# Protein abundance in human NBLS neuroblastoma cells overexpressing Trk receptors (rows 1–353 of 3893)

NBLS is a human neuroblastoma cell line with high MYCN expression but no MYCN amplification. Here it was engineered to overexpress one of the neurotrophin receptor tyrosine kinases TrkA, TrkB or TrkC. The cells were serum-starved and then stimulated with the matching ligand (NGF, BDNF or NT-3) over a time course of up to 24 hours. This page pools all of these conditions into one view of the cell line's proteome.

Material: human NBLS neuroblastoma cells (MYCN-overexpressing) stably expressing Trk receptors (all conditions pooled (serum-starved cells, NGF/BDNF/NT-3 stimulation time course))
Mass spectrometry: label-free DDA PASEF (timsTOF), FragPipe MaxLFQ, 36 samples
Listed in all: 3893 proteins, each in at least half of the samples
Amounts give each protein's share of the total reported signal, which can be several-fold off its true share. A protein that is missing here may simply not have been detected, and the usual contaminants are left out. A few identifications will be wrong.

H4C1 – Histone H4 — 1.1%
HNRNPA1 – Heterogeneous nuclear ribonucleoprotein A1 — 0.94%
ACTB – Actin, cytoplasmic 1 — 0.94%
TUBA4A – Tubulin alpha-4A chain — 0.93%
H3C1 – Histone H3.1 — 0.91%
TUBB – Tubulin beta chain — 0.74%
EEF2 – Elongation factor 2 — 0.72%
HSPA8 – Heat shock cognate 71 kDa protein — 0.59%
H2AC18 – Histone H2A type 2-A — 0.56%
H1-2 – Histone H1.2 — 0.54%
YWHAE – 14-3-3 protein epsilon — 0.48%
H2BC12 – Histone H2B type 1-K — 0.4%
NPM1 – Nucleophosmin — 0.39%
PRDX1 – Peroxiredoxin-1 — 0.37%
HMGA1 – High mobility group protein HMG-I/HMG-Y — 0.37%
RPSA – Small ribosomal subunit protein uS2 — 0.35%
LMNA – Prelamin-A/C — 0.34%
LDHB – L-lactate dehydrogenase B chain — 0.34%
ATP5F1B – ATP synthase F(1) complex subunit beta, mitochondrial — 0.33%
CALR – Calreticulin — 0.33%
HNRNPA3 – Heterogeneous nuclear ribonucleoprotein A3 — 0.33%
TPM3 – Tropomyosin alpha-3 chain — 0.32%
HNRNPU – Heterogeneous nuclear ribonucleoprotein U — 0.31%
CFL1 – Cofilin-1 — 0.31%
HSP90AB1 – Heat shock protein HSP 90-beta — 0.31%
PKM – Pyruvate kinase PKM — 0.31%
HSPD1 – 60 kDa heat shock protein, mitochondrial — 0.31%
NME1 – Nucleoside diphosphate kinase A — 0.31%
HNRNPK – Heterogeneous nuclear ribonucleoprotein K — 0.31%
PPIA – Peptidyl-prolyl cis-trans isomerase A — 0.3%
RPLP2 – Large ribosomal subunit protein P2 — 0.3%
HSP90AA1 – Heat shock protein HSP 90-alpha — 0.29%
RACK1 – Small ribosomal subunit protein RACK1 — 0.28%
CALM1 – Calmodulin-1 — 0.27%
STMN1 – Stathmin — 0.27%
SNRPB – Small nuclear ribonucleoprotein-associated proteins B and B' — 0.27%
LDHA – L-lactate dehydrogenase A chain — 0.27%
VIM – Vimentin — 0.27%
RPL11 – Large ribosomal subunit protein uL5 — 0.25%
ALDOA – Fructose-bisphosphate aldolase A — 0.25%
PTMA – Prothymosin alpha — 0.25%
PARK7 – Parkinson disease protein 7 — 0.24%
EIF4A1 – Eukaryotic initiation factor 4A-I — 0.24%
EEF1A1 – Elongation factor 1-alpha 1 — 0.24%
H1-0 – Histone H1.0 — 0.24%
ENO1 – Alpha-enolase — 0.23%
HMGB1 – High mobility group protein B1 — 0.23%
ARF1 – ADP-ribosylation factor 1 — 0.23%
SFPQ – Splicing factor, proline- and glutamine-rich — 0.22%
H1-5 – Histone H1.5 — 0.22%
HSPA5 – Endoplasmic reticulum chaperone BiP — 0.22%
RPS12 – Small ribosomal subunit protein eS12 — 0.22%
PFN1 – Profilin-1 — 0.22%
GAPDH – Glyceraldehyde-3-phosphate dehydrogenase — 0.22%
KHDRBS1 – KH domain-containing, RNA-binding, signal transduction-associated protein 1 — 0.22%
RPL4 – Large ribosomal subunit protein uL4 — 0.21%
PARP1 – Poly [ADP-ribose] polymerase 1 — 0.21%
RPL7A – Large ribosomal subunit protein eL8 — 0.21%
H2AC4 – Histone H2A type 1-B/E — 0.2%
RPL8 – Large ribosomal subunit protein uL2 — 0.2%
NEDD8 – Ubiquitin-like protein NEDD8 — 0.2%
PDIA3 – Protein disulfide-isomerase A3 — 0.2%
RPL6 – Large ribosomal subunit protein eL6 — 0.2%
UCHL1 – Ubiquitin carboxyl-terminal hydrolase isozyme L1 — 0.2%
H1-4 – Histone H1.4 — 0.2%
NCL – Nucleolin — 0.2%
HNRNPL – Heterogeneous nuclear ribonucleoprotein L — 0.18%
RPS8 – Small ribosomal subunit protein eS8 — 0.18%
HNRNPD – Heterogeneous nuclear ribonucleoprotein D0 — 0.18%
CRABP1 – Cellular retinoic acid-binding protein 1 — 0.18%
HNRNPF – Heterogeneous nuclear ribonucleoprotein F — 0.18%
FSCN1 – Fascin — 0.18%
YWHAZ – 14-3-3 protein zeta/delta — 0.18%
SLC25A11 – Mitochondrial 2-oxoglutarate/malate carrier protein — 0.17%
GNB1 – Guanine nucleotide-binding protein G(I)/G(S)/G(T) subunit beta-1 — 0.17%
H1-10 – Histone H1.10 — 0.17%
ARHGDIA – Rho GDP-dissociation inhibitor 1 — 0.17%
SNRPD1 – Small nuclear ribonucleoprotein Sm D1 — 0.17%
ILF3 – Interleukin enhancer-binding factor 3 — 0.17%
VCP – Transitional endoplasmic reticulum ATPase — 0.17%
RPL3 – Large ribosomal subunit protein uL3 — 0.16%
TUFM – Elongation factor Tu, mitochondrial — 0.16%
HSPE1 – 10 kDa heat shock protein, mitochondrial — 0.16%
YBX1 – Y-box-binding protein 1 — 0.16%
RPL15 – Large ribosomal subunit protein eL15 — 0.16%
SRSF2 – Serine/arginine-rich splicing factor 2 — 0.16%
EIF5A – Eukaryotic translation initiation factor 5A-1 — 0.16%
FUS – RNA-binding protein FUS — 0.16%
HNRNPH1 – Heterogeneous nuclear ribonucleoprotein H — 0.15%
HSP90B1 – Endoplasmin — 0.15%
RPL32 – Large ribosomal subunit protein eL32 — 0.15%
HNRNPA1L3 – Heterogeneous nuclear ribonucleoprotein A1-like 3 — 0.15%
CCT2 – T-complex protein 1 subunit beta — 0.15%
RPL13 – Large ribosomal subunit protein eL13 — 0.15%
MDH2 – Malate dehydrogenase, mitochondrial — 0.14%
TMSB4X – Thymosin beta-4 — 0.14%
PTGES3 – Prostaglandin E synthase 3 — 0.14%
DBN1 – Drebrin — 0.14%
YWHAB – 14-3-3 protein beta/alpha — 0.14%
NONO – Non-POU domain-containing octamer-binding protein — 0.14%
RPS15A – Small ribosomal subunit protein uS8 — 0.14%
RPS6 – Small ribosomal subunit protein eS6 — 0.14%
HSPA1A – Heat shock 70 kDa protein 1A — 0.14%
PRPH – Peripherin — 0.14%
SEPTIN11 – Septin-11 — 0.14%
AHCY – Adenosylhomocysteinase — 0.13%
RPL38 – Large ribosomal subunit protein eL38 — 0.13%
CACYBP – Calcyclin-binding protein — 0.13%
YWHAH – 14-3-3 protein eta — 0.13%
HSPH1 – Heat shock protein 105 kDa — 0.13%
DYNC1H1 – Cytoplasmic dynein 1 heavy chain 1 — 0.13%
RPL7 – Large ribosomal subunit protein uL30 — 0.13%
RPL18 – Large ribosomal subunit protein eL18 — 0.12%
RPL30 – Large ribosomal subunit protein eL30 — 0.12%
MATR3 – Matrin-3 — 0.12%
LGALS1 – Galectin-1 — 0.12%
PSMC6 – 26S proteasome regulatory subunit 10B — 0.12%
XRCC6 – X-ray repair cross-complementing protein 6 — 0.12%
PTMS – Parathymosin — 0.12%, seen in 32 of 36
PSMD2 – 26S proteasome non-ATPase regulatory subunit 2 — 0.12%
PHB2 – Prohibitin-2 — 0.12%
HNRNPAB – Heterogeneous nuclear ribonucleoprotein A/B — 0.12%
TKT – Transketolase — 0.12%
SRSF3 – Serine/arginine-rich splicing factor 3 — 0.12%
CLTC – Clathrin heavy chain 1 — 0.12%
DHX9 – ATP-dependent RNA helicase A — 0.12%
PDCD5 – Programmed cell death protein 5 — 0.11%
ERH – Enhancer of rudimentary homolog — 0.11%
PAFAH1B3 – Platelet-activating factor acetylhydrolase IB subunit alpha1 — 0.11%
SRSF1 – Serine/arginine-rich splicing factor 1 — 0.11%
HNRNPH3 – Heterogeneous nuclear ribonucleoprotein H3 — 0.11%
TUBB3 – Tubulin beta-3 chain — 0.11%
RBMX – RNA-binding motif protein, X chromosome — 0.11%
PAICS – Bifunctional phosphoribosylaminoimidazole carboxylase/phosphoribosylaminoimidazole succinocarboxamide synthetase — 0.11%
TBCA – Tubulin-specific chaperone A — 0.11%
VDAC2 – Non-selective voltage-gated ion channel VDAC2 — 0.11%
KPNB1 – Importin subunit beta-1 — 0.11%
MACROH2A1 – Core histone macro-H2A.1 — 0.11%
LMNB1 – Lamin-B1 — 0.11%
HNRNPDL – Heterogeneous nuclear ribonucleoprotein D-like — 0.11%
GNB2 – Guanine nucleotide-binding protein G(I)/G(S)/G(T) subunit beta-2 — 0.11%
SNRPD2 – Small nuclear ribonucleoprotein Sm D2 — 0.11%
TPI1 – Triosephosphate isomerase — 0.11%
IDH2 – Isocitrate dehydrogenase [NADP], mitochondrial — 0.11%
RPLP0 – Large ribosomal subunit protein uL10 — 0.11%
SNRPF – Small nuclear ribonucleoprotein F — 0.11%
ILF2 – Interleukin enhancer-binding factor 2 — 0.11%
RPS10 – Small ribosomal subunit protein eS10 — 0.11%
HNRNPM – Heterogeneous nuclear ribonucleoprotein M — 0.11%
GPI – Glucose-6-phosphate isomerase — 0.1%
PGK1 – Phosphoglycerate kinase 1 — 0.1%
HMGB2 – High mobility group protein B2 — 0.1%
SUPT16H – FACT complex subunit SPT16 — 0.1%
CCT7 – T-complex protein 1 subunit eta — 0.1%
HSPA9 – Stress-70 protein, mitochondrial — 0.1%
TRA2B – Transformer-2 protein homolog beta — 0.1%
RHOA – Transforming protein RhoA — 0.1%
H2AZ1 – Histone H2A.Z — 0.1%
MAGEA4 – Melanoma-associated antigen 4 — 0.099%
NOLC1 – Nucleolar and coiled-body phosphoprotein 1 — 0.098%
MARCKS – Myristoylated alanine-rich C-kinase substrate — 0.097%
RPL10A – Large ribosomal subunit protein uL1 — 0.096%
TMSB15A – Thymosin beta-15A — 0.095%
RPS9 – Small ribosomal subunit protein uS4 — 0.094%
SORD – Sorbitol dehydrogenase — 0.094%
NME2 – Nucleoside diphosphate kinase B — 0.094%
SALL2 – Sal-like protein 2 — 0.094%, seen in 34 of 36
PDIA6 – Protein disulfide-isomerase A6 — 0.094%
RPS28 – Small ribosomal subunit protein eS28 — 0.094%
HMGN2 – Non-histone chromosomal protein HMG-17 — 0.094%
TUBB2B – Tubulin beta-2B chain — 0.093%
DDX5 – Probable ATP-dependent RNA helicase DDX5 — 0.093%
FASN – Fatty acid synthase — 0.092%
RPS18 – Small ribosomal subunit protein uS13 — 0.092%
CCT3 – T-complex protein 1 subunit gamma — 0.091%
BASP1 – Brain acid soluble protein 1 — 0.091%
DDX3X – ATP-dependent RNA helicase DDX3X — 0.09%
TCP1 – T-complex protein 1 subunit alpha — 0.09%
PRPF19 – Pre-mRNA-processing factor 19 — 0.09%
COX6C – Cytochrome c oxidase subunit 6C — 0.09%
MAPRE1 – Microtubule-associated protein RP/EB family member 1 — 0.089%
RPS3A – Small ribosomal subunit protein eS1 — 0.089%
RPS11 – Small ribosomal subunit protein uS17 — 0.088%
PRDX6 – Peroxiredoxin-6 — 0.087%
RAN – GTP-binding nuclear protein Ran — 0.086%
PRDX2 – Peroxiredoxin-2 — 0.086%
SRSF7 – Serine/arginine-rich splicing factor 7 — 0.086%
SRP9 – Signal recognition particle 9 kDa protein — 0.086%
TMSB10 – Thymosin beta-10 — 0.086%
BRIX1 – Ribosome biogenesis protein BRX1 homolog — 0.085%
SPTAN1 – Spectrin alpha chain, non-erythrocytic 1 — 0.085%
ANP32A – Acidic leucine-rich nuclear phosphoprotein 32 family member A — 0.084%
NAP1L1 – Nucleosome assembly protein 1-like 1 — 0.083%
CBX3 – Chromobox protein homolog 3 — 0.083%
RPL17 – Large ribosomal subunit protein uL22 — 0.083%
FKBP4 – Peptidyl-prolyl cis-trans isomerase FKBP4 — 0.083%
SMC1A – Structural maintenance of chromosomes protein 1A — 0.08%
RPL35A – Large ribosomal subunit protein eL33 — 0.08%
CCT6A – T-complex protein 1 subunit zeta — 0.08%
FDPS – Farnesyl pyrophosphate synthase — 0.08%
RPS13 – Small ribosomal subunit protein uS15 — 0.08%
U2AF1 – Splicing factor U2AF 35 kDa subunit — 0.079%
XRCC5 – X-ray repair cross-complementing protein 5 — 0.079%
ACOT7 – Cytosolic acyl coenzyme A thioester hydrolase — 0.079%
RPS2 – Small ribosomal subunit protein uS5 — 0.079%
TUBA1A – Tubulin alpha-1A chain — 0.078%
DUT – Deoxyuridine 5'-triphosphate nucleotidohydrolase, mitochondrial — 0.078%
YWHAG – 14-3-3 protein gamma — 0.078%
ABRACL – Costars family protein ABRACL — 0.077%
TRIM28 – Transcription intermediary factor 1-beta — 0.077%
MYH9 – Myosin-9 — 0.077%
PPP1R12C – Protein phosphatase 1 regulatory subunit 12C — 0.076%, seen in 21 of 36
CAPRIN1 – Caprin-1 — 0.076%
BOLA2 – BolA-like protein 2 — 0.076%
EEF1G – Elongation factor 1-gamma — 0.075%
RPS21 – Small ribosomal subunit protein eS21 — 0.075%
ST13 – Hsc70-interacting protein — 0.075%
UQCRH – Cytochrome b-c1 complex subunit 6, mitochondrial — 0.074%
DDX39B – Spliceosome RNA helicase DDX39B — 0.074%
NDUFAB1 – Acyl carrier protein, mitochondrial — 0.074%
PSMB5 – Proteasome subunit beta type-5 — 0.074%
SSB – Lupus La protein — 0.073%
RPL28 – Large ribosomal subunit protein eL28 — 0.073%
TAGLN2 – Transgelin-2 — 0.073%
TALDO1 – Transaldolase — 0.072%
KHSRP – Far upstream element-binding protein 2 — 0.072%
RPL27 – Large ribosomal subunit protein eL27 — 0.071%
FABP5 – Fatty acid-binding protein 5 — 0.071%
NASP – Nuclear autoantigenic sperm protein — 0.071%
HINT1 – Adenosine 5'-monophosphoramidase HINT1 — 0.071%
INTS2 – Integrator complex subunit 2 — 0.071%, seen in 18 of 36
NUMA1 – Nuclear mitotic apparatus protein 1 — 0.071%
AK2 – Adenylate kinase 2, mitochondrial — 0.071%
SLIRP – SRA stem-loop-interacting RNA-binding protein, mitochondrial — 0.071%
SNU13 – NHP2-like protein 1 — 0.07%
MDH1 – Malate dehydrogenase, cytoplasmic — 0.07%
EIF4E – Eukaryotic translation initiation factor 4E — 0.07%
HSPB1 – Heat shock protein beta-1 — 0.07%
RPL36 – Large ribosomal subunit protein eL36 — 0.069%
RBP1 – Retinol-binding protein 1 — 0.069%
FUBP1 – Far upstream element-binding protein 1 — 0.069%
YWHAQ – 14-3-3 protein theta — 0.068%
CLIC4 – Chloride intracellular channel protein 4 — 0.068%
EIF3M – Eukaryotic translation initiation factor 3 subunit M — 0.068%
PPIB – Peptidyl-prolyl cis-trans isomerase B — 0.068%
ATP5F1A – ATP synthase F(1) complex subunit alpha, mitochondrial — 0.068%
RUVBL2 – RuvB-like 2 — 0.067%
SEMG1 – Semenogelin-1 — 0.067%, seen in 26 of 36
TAF15 – TATA-binding protein-associated factor 2N — 0.067%
SF3B3 – Splicing factor 3B subunit 3 — 0.067%
CCT5 – T-complex protein 1 subunit epsilon — 0.067%
APEX1 – DNA repair nuclease/redox regulator APEX1 — 0.067%
GAP43 – Neuromodulin — 0.067%
RNPS1 – RNA-binding protein with serine-rich domain 1 — 0.066%
SF1 – Splicing factor 1 — 0.066%
P4HB – Protein disulfide-isomerase — 0.066%
RPS20 – Small ribosomal subunit protein uS10 — 0.066%
EIF2S3 – Eukaryotic translation initiation factor 2 subunit 3 — 0.066%
SOD1 – Superoxide dismutase [Cu-Zn] — 0.065%
PTBP1 – Polypyrimidine tract-binding protein 1 — 0.065%
LSM4 – U6 snRNA-associated Sm-like protein LSm4 — 0.065%
SERPINH1 – Serpin H1 — 0.065%
PRMT1 – Protein arginine N-methyltransferase 1 — 0.065%
SRP14 – Signal recognition particle 14 kDa protein — 0.064%
RPS16 – Small ribosomal subunit protein uS9 — 0.064%
CAND1 – Cullin-associated NEDD8-dissociated protein 1 — 0.064%
DYNC1I2 – Cytoplasmic dynein 1 intermediate chain 2 — 0.064%
FBL – rRNA 2'-O-methyltransferase fibrillarin — 0.063%
HNRNPA0 – Heterogeneous nuclear ribonucleoprotein A0 — 0.063%
TPP1 – Tripeptidyl-peptidase 1 — 0.062%
GDI2 – Rab GDP dissociation inhibitor beta — 0.062%
ATP5PB – ATP synthase peripheral stalk subunit b, mitochondrial — 0.062%
DDX17 – Probable ATP-dependent RNA helicase DDX17 — 0.062%
PA2G4 – Proliferation-associated protein 2G4 — 0.062%
TARDBP – TAR DNA-binding protein 43 — 0.062%
MYH10 – Myosin-10 — 0.062%
OTUB1 – Ubiquitin thioesterase OTUB1 — 0.061%
HDGF – Hepatoma-derived growth factor — 0.061%
MAGED2 – Melanoma-associated antigen D2 — 0.061%
CLIP2 – CAP-Gly domain-containing linker protein 2 — 0.06%, seen in 31 of 36
RBM8A – RNA-binding protein 8A — 0.06%
STOML2 – Stomatin-like protein 2, mitochondrial — 0.06%
RBBP4 – Histone-binding protein RBBP4 — 0.06%
HSPA4 – Heat shock 70 kDa protein 4 — 0.06%
SCARF2 – Scavenger receptor class F member 2 — 0.06%, seen in 25 of 36
PSMA5 – Proteasome subunit alpha type-5 — 0.06%
SNRPD3 – Small nuclear ribonucleoprotein Sm D3 — 0.06%
PRKDC – DNA-dependent protein kinase catalytic subunit — 0.06%
PABPC1 – Polyadenylate-binding protein 1 — 0.059%
RBX1 – E3 ubiquitin-protein ligase RBX1 — 0.059%
ATP5MG – ATP synthase F(0) complex subunit g, mitochondrial — 0.059%
DPYSL2 – Dihydropyrimidinase-related protein 2 — 0.059%
RANBP1 – Ran-specific GTPase-activating protein — 0.059%
SLTM – SAFB-like transcription modulator — 0.059%
UBQLN4 – Ubiquilin-4 — 0.059%
COX5B – Cytochrome c oxidase subunit 5B, mitochondrial — 0.058%
MAP1B – Microtubule-associated protein 1B — 0.058%
BCLAF1 – Bcl-2-associated transcription factor 1 — 0.058%
NDUFB9 – NADH dehydrogenase [ubiquinone] 1 beta subcomplex subunit 9 — 0.058%
JPT1 – Jupiter microtubule associated homolog 1 — 0.058%
CKB – Creatine kinase B-type — 0.058%
RPL23A – Large ribosomal subunit protein uL23 — 0.057%
RPL37A – Large ribosomal subunit protein eL43 — 0.057%
QDPR – Dihydropteridine reductase — 0.057%
THRAP3 – Thyroid hormone receptor-associated protein 3 — 0.057%
FKBP3 – Peptidyl-prolyl cis-trans isomerase FKBP3 — 0.057%
SPTBN1 – Spectrin beta chain, non-erythrocytic 1 — 0.057%
SF3B1 – Splicing factor 3B subunit 1 — 0.057%
CTSB – Cathepsin B — 0.057%
RPS15 – Small ribosomal subunit protein uS19 — 0.057%
SLC25A6 – ADP/ATP translocase 3 — 0.056%
MCM6 – DNA replication licensing factor MCM6 — 0.056%
EIF4B – Eukaryotic translation initiation factor 4B — 0.056%
HNRNPR – Heterogeneous nuclear ribonucleoprotein R — 0.056%
EIF6 – Eukaryotic translation initiation factor 6 — 0.056%
RCC2 – Protein RCC2 — 0.056%
DDT – D-dopachrome decarboxylase — 0.056%
EEF1B2 – Elongation factor 1-beta — 0.056%
ACTN1 – Alpha-actinin-1 — 0.056%
NUDC – Nuclear migration protein nudC — 0.055%
CSTF2 – Cleavage stimulation factor subunit 2 — 0.055%
HMGN1 – Non-histone chromosomal protein HMG-14 — 0.055%
CAP1 – Adenylyl cyclase-associated protein 1 — 0.055%
MTPN – Myotrophin — 0.055%
PGAM1 – Phosphoglycerate mutase 1 — 0.054%
MTHFD1 – C-1-tetrahydrofolate synthase, cytoplasmic — 0.054%
RTN4 – Reticulon-4 — 0.054%
ELAVL1 – ELAV-like protein 1 — 0.054%
ACAA2 – 3-ketoacyl-CoA thiolase, mitochondrial — 0.054%
C1QBP – Complement component 1 Q subcomponent-binding protein, mitochondrial — 0.053%
ACAT2 – Acetyl-CoA acetyltransferase, cytosolic — 0.053%
DDX21 – Nucleolar RNA helicase 2 — 0.053%
VPS4B – Vacuolar protein sorting-associated protein 4B — 0.053%, seen in 34 of 36
LRPPRC – Leucine-rich PPR motif-containing protein, mitochondrial — 0.053%
ATIC – Bifunctional purine biosynthesis protein ATIC — 0.053%
RPL10 – Large ribosomal subunit protein uL16 — 0.053%
CALU – Calumenin — 0.053%
NDUFS2 – NADH dehydrogenase [ubiquinone] iron-sulfur protein 2, mitochondrial — 0.053%
CANX – Calnexin — 0.052%
ADSS2 – Adenylosuccinate synthetase isozyme 2 — 0.052%
EIF3I – Eukaryotic translation initiation factor 3 subunit I — 0.052%
BCAP31 – B-cell receptor-associated protein 31 — 0.052%
PTRH2 – Peptidyl-tRNA hydrolase 2, mitochondrial — 0.052%
SF3A3 – Splicing factor 3A subunit 3 — 0.052%
VDAC1 – Non-selective voltage-gated ion channel VDAC1 — 0.052%
ANXA2 – Annexin A2 — 0.052%
SAFB – Scaffold attachment factor B1 — 0.051%
RPS7 – Small ribosomal subunit protein eS7 — 0.051%
RPS29 – Small ribosomal subunit protein uS14 — 0.051%
SF3B2 – Splicing factor 3B subunit 2 — 0.051%
PSMB7 – Proteasome subunit beta type-7 — 0.051%
RPS14 – Small ribosomal subunit protein uS11 — 0.051%
WARS1 – Tryptophan--tRNA ligase, cytoplasmic — 0.051%

Core histones and the linker histone H1.2 rank among the most abundant proteins, alongside cytoplasmic actin, tubulins, hnRNPs and elongation factor 2. This pattern is typical of a whole-cell lysate from a proliferating line.